**capza1 (F-actin-capping protein subunit alpha), Xenopus tropicalis**

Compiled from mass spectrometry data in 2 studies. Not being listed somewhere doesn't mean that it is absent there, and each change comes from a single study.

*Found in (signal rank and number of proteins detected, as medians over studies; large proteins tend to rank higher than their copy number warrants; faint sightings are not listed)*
• back skin; rank 700 of 2100 (1 study)
• toe tip; rank 780 of 2300 (1 study)
• embryo; rank 880 of 1900 (1 study)
• toe tip with claw; rank 920 of 2100 (1 study)